**EIF3E, Eukaryotic translation initiation factor 3 subunit E in Equus caballus**

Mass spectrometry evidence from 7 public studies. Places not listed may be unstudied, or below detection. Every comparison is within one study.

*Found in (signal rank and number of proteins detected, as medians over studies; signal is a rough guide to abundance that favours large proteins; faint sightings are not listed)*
myofibroblasts [rank 480 of 3200 (1 study)]
right atrium [rank 1400 of 4800 (1 study)]
left ventricle [rank 1500 of 4500 (1 study)]
right ventricle [rank 1600 of 4600 (1 study)]
endometrium [rank 1400 of 2000 (1 study)]
left atrium [rank 1700 of 3100 (3 studies, 1600 to 1800)]
articular cartilage [rank 1800 of 3000 (1 study)]
deep digital flexor tendon [rank 2300 of 3900 (1 study)]
common digital extensor tendon [rank 2700 of 3800 (1 study)]
superficial digital flexor tendon [rank 3000 of 4600 (1 study)]